ITGB1, Integrin beta-1 in Ovis aries

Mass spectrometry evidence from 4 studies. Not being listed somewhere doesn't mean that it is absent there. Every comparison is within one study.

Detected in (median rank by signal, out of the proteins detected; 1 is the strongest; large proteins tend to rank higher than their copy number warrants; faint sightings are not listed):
  lymphatic muscle cells: rank 110 of 770 (1 study)
  liver: rank 800 of 4100 (2 studies, 730 to 880)

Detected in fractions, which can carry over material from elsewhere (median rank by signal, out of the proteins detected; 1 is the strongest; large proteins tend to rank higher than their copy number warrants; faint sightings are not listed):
  amniotic epithelial cells, culture medium: rank 320 of 2400 (1 study)
  amniotic epithelial cells, microvesicle-depleted culture medium: rank 400 of 2100 (1 study)